== Rainbow trout (Oncorhynchus mykiss) whole alevins exposed to the lower 17α-ethinylestradiol level versus solvent control ==

17α-ethinylestradiol (EE2) is the synthetic estrogen used in oral contraceptives. It is a potent estrogen receptor agonist and an environmental endocrine disruptor in fish. Rainbow trout were exposed from hatch to 4 days post-hatch to the lower of two EE2 levels tested by proteomics, or to the solvent DMSO alone, and whole alevins were analysed by label-free proteomics.

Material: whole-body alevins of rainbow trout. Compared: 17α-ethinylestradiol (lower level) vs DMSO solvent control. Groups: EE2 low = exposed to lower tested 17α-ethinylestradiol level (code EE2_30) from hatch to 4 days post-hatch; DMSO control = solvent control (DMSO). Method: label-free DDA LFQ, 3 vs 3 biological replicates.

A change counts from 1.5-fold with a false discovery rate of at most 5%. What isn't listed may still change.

Of 2361 proteins tested, 54 were higher and 78 lower in “EE2 low” than in “DMSO control”.

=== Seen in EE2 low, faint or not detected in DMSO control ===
gene or accession	protein	replicates detected
XP_021450831.1	nuclear pore complex protein Nup107-like	3/3
XP_021431010.1	ELM2 and SANT domain-containing protein 1-like	3/3
XP_021425259.1	guanine nucleotide-binding protein-like 3	3/3
XP_021429458.1	nesprin-1-like	3/3
XP_021442660.1	dynein heavy chain domain-containing protein 1	3/3
XP_021427573.1	NADH dehydrogenase [ubiquinone] iron-sulfur protein 5-like	3/3
XP_021417786.1	peroxisome biogenesis factor 1	3/3
XP_021466035.1	U3 small nucleolar RNA-interacting protein 2-like	3/3
XP_021452586.1	collagen alpha-3(VI) chain-like, partial	3/3
XP_021475033.1	signal peptidase complex subunit 3-like isoform X1	3/3
XP_021417839.1	ubiquitin carboxyl-terminal hydrolase 5-like isoform X3	3/3
XP_021429227.1	sarcoplasmic/endoplasmic reticulum calcium ATPase 2-like	3/3
NP_001117745.1	vitelline envelope protein alpha precursor	3/3
XP_021468473.1	plasminogen activator inhibitor 1 RNA-binding protein-like	3/3
XP_021470599.1	thioredoxin-like	3/3
XP_021476414.1	M-protein, striated muscle-like	3/3
XP_021471571.1	EF-hand domain-containing protein D2	3/3
XP_021431023.1	catechol O-methyltransferase domain-containing protein 1 isoform X2	3/3
XP_021428238.1	insulin-like growth factor 2 mRNA-binding protein 3	3/3
NP_001118134.1	Rhesus blood group family type B glycoprotein	3/3
XP_021440437.1	ryanodine receptor 3	3/3
NP_001158580.1	heme-binding protein 2 precursor	3/3
XP_021478291.1	ribosome biogenesis protein BRX1 homolog	3/3
XP_021439007.1	UDP-N-acetylglucosamine--peptide N-acetylglucosaminyltransferase 110 kDa subunit	3/3
XP_021446911.1	adenylosuccinate synthetase isozyme 2-like	3/3
XP_021476485.1	cadherin-17-like	3/3
XP_021443540.1	lissencephaly-1 homolog A-like	3/3
XP_021419753.1	mitochondrial-processing peptidase subunit beta-like	3/3
XP_021418758.1	enoyl-CoA delta isomerase 2, mitochondrial-like	3/3
XP_021441030.1	beta-taxilin-like	3/3
XP_021476029.1	ribosomal protein S6 kinase alpha-3	3/3
XP_021461954.1	putative aminopeptidase W07G4.4	3/3
XP_021471654.1	syntenin-1-like	3/3
XP_021464894.1	cysteine and glycine-rich protein 1-like	3/3
XP_021466376.1	vesicle-associated membrane protein-associated protein B-like	3/3
XP_021476990.1	malectin-like	3/3
XP_021443787.1	vacuole membrane protein 1-like	3/3
XP_021462924.1	pyruvate kinase PKM-like isoform X2	3/3
XP_021451308.1	replication protein A 32 kDa subunit-A-like isoform X2	3/3
XP_021447522.1	synaptosomal-associated protein 25-A-like	3/3
XP_021444182.1	signal recognition particle receptor subunit beta	3/3
XP_021437304.1	galectin-4	3/3
XP_021424270.1	carboxypeptidase Q	3/3
XP_021454334.1	sulfide:quinone oxidoreductase, mitochondrial-like	3/3
XP_021470325.1	condensin complex subunit 3-like isoform X2	3/3
XP_021472850.1	14-3-3E2 protein isoform X1	3/3
XP_021452014.1	NADP-dependent malic enzyme-like	3/3
XP_021425238.1	protein-arginine deiminase type-2-like isoform X2	3/3
XP_021468527.1	vesicle-trafficking protein SEC22b-B-like	3/3
XP_021475930.1	ribosome biogenesis regulatory protein homolog	3/3
XP_021427794.1	chromatin target of PRMT1 protein-like	3/3
XP_021441572.1	skin secretory protein xP2-like	3/3
XP_021446024.1	sister chromatid cohesion protein PDS5 homolog B-B-like	3/3
XP_021465421.1	eukaryotic translation initiation factor 4 gamma 3-like isoform X16	3/3

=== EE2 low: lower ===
gene or accession	description	fold	consistent replicates
XP_021458834.1	vimentin-like	2.8×	3/3
XP_021480954.1	hemoglobin subunit alpha-4-like	2.5×	3/3

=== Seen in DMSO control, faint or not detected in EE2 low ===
id	description	replicates detected
XP_021476250.1	copine-3 isoform X2	3/3
XP_021481763.1	sarcoplasmic reticulum histidine-rich calcium-binding protein-like	3/3
XP_021445701.1	serine/arginine repetitive matrix protein 1-like	3/3
XP_021455637.1	afadin- and alpha-actinin-binding protein isoform X3	3/3
XP_021456660.1	actin, alpha cardiac muscle 1-like	3/3
XP_021427733.1	NADH dehydrogenase [ubiquinone] 1 beta subcomplex subunit 9	3/3
XP_021452957.1	UDP-glucose:glycoprotein glucosyltransferase 2-like	3/3
XP_021471368.1	inosine-5-monophosphate dehydrogenase 2-like	3/3
XP_021439881.1	protein ATP1B4-like	3/3
XP_021472422.1	coatomer subunit zeta-1-like isoform X6	3/3
XP_021468062.1	visinin-like protein 1	3/3
XP_021471730.1	protein NDRG3-like isoform X6	3/3
XP_021445176.1	tenascin-N isoform X3	3/3
XP_021427545.1	kelch-like protein 31	3/3
XP_021445792.1	NADH dehydrogenase [ubiquinone] flavoprotein 2, mitochondrial-like	3/3
XP_021434383.1	COP9 signalosome complex subunit 8 isoform X2	3/3
XP_021436794.1	voltage-dependent anion-selective channel protein 2-like	3/3
XP_021474753.1	myozenin-2-like isoform X2	3/3
XP_021451542.1	fumarate hydratase, mitochondrial-like	3/3
XP_021438995.1	cytochrome b-c1 complex subunit 8-like	3/3
XP_021423791.1	beta-2-glycoprotein 1-like	3/3
XP_021425334.1	dynein heavy chain 1, axonemal	3/3
XP_021421481.1	lens fiber major intrinsic protein-like	3/3
XP_021437332.1	2-oxoisovalerate dehydrogenase subunit alpha, mitochondrial	3/3
XP_021474443.1	mycophenolic acid acyl-glucuronide esterase, mitochondrial-like	3/3
XP_021425926.1	3-mercaptopyruvate sulfurtransferase-like	3/3
XP_021420535.1	WD repeat-containing protein 61	3/3
XP_021469362.1	dynamin-3-like	3/3
XP_021433059.1	mitochondrial 10-formyltetrahydrofolate dehydrogenase-like	3/3
XP_021464208.1	uncharacterized protein LOC110527330 isoform X4	3/3
XP_021415187.1	tenascin-X-like	3/3
XP_021437540.1	NADPH--cytochrome P450 reductase isoform X3	3/3
XP_021423324.1	methylthioribose-1-phosphate isomerase	3/3
XP_021478971.1	platelet-activating factor acetylhydrolase IB subunit beta-like isoform X2	3/3
XP_021480911.1	DNA (cytosine-5)-methyltransferase 1-like isoform X2	3/3
XP_021474489.1	complement factor B-like	3/3
XP_021469238.1	GTP-binding protein SAR1b-like	3/3
XP_021417350.1	heterogeneous nuclear ribonucleoprotein H-like	3/3
XP_021420297.1	nucleolar and coiled-body phosphoprotein 1 isoform X6	3/3
XP_021464567.1	glycogen synthase kinase-3 beta isoform X4	3/3
XP_021466626.1	formimidoyltransferase-cyclodeaminase-like	3/3
NP_001118193.1	pentraxin precursor	3/3
XP_021458423.1	serine/arginine-rich splicing factor 9-like	3/3
XP_021441338.1	DNA ligase 1-like isoform X17	3/3
XP_021437708.1	A-kinase anchor protein 12-like	3/3
XP_021434765.1	UDP-glucuronosyltransferase-like	3/3
XP_021473460.1	heat shock cognate 71 kDa protein	3/3
XP_021459891.1	dimethylaniline monooxygenase	3/3
XP_021429829.1	glucosamine-6-phosphate isomerase 2	3/3
XP_021434083.1	calcium/calmodulin-dependent protein kinase type II delta 1 chain-like	3/3
XP_021414136.1	ATP-dependent RNA helicase DDX42-like	3/3
XP_021461640.1	hyaluronan-binding protein 2	3/3
XP_021427408.1	plectin-like isoform X20	3/3
XP_021430645.1	intron-binding protein aquarius	3/3
XP_021461714.1	B-cell CLL/lymphoma 7 protein family member A-like	3/3
XP_021464558.1	basic leucine zipper and W2 domain-containing protein 1-A isoform X2	3/3
XP_021469850.1	poly(U)-specific endoribonuclease-C-like	3/3
XP_021453387.1	transcriptional repressor CTCF isoform X3	3/3
XP_021433092.1	nicotinamide phosphoribosyltransferase	3/3
XP_021464684.1	RNA-binding protein 45-like	3/3
XP_021479402.1	transducin beta-like protein 2	3/3
XP_021418453.1	proteasome activator complex subunit 2-like	3/3
XP_021454732.1	endophilin-A2-like	3/3
XP_021458995.1	dynamin-like 120 kDa protein, mitochondrial isoform X6	3/3
XP_021453057.1	nuclear pore complex protein Nup93-like isoform X2	3/3
XP_021467008.1	serine/threonine-protein phosphatase 2A 55 kDa regulatory subunit B delta isoform-like	3/3
XP_021459161.1	WD repeat-containing protein 18	3/3
XP_021453179.1	microtubule-associated protein 2-like isoform X5	3/3
XP_021463916.1	epithelial cell adhesion molecule	3/3
XP_021472395.1	SAP domain-containing ribonucleoprotein-like	3/3
XP_021424869.1	THUMP domain-containing protein 3	3/3
XP_021450801.1	phospholysine phosphohistidine inorganic pyrophosphate phosphatase-like, partial	3/3
XP_021448565.1	protein ABHD16A-like isoform X1	3/3
XP_021481604.1	uncharacterized protein LOC110538960	3/3
XP_021444875.1	obscurin-like isoform X14	3/3
XP_021432885.1	V-type proton ATPase subunit E 1-like	3/3

Vitelline envelope protein alpha was detected only in exposed fish. It is an estrogen-inducible egg-envelope protein normally made by the liver of maturing females. Most other rows were detected in only one group and share no obvious pathway, so individual calls for low-abundance proteins should be read cautiously.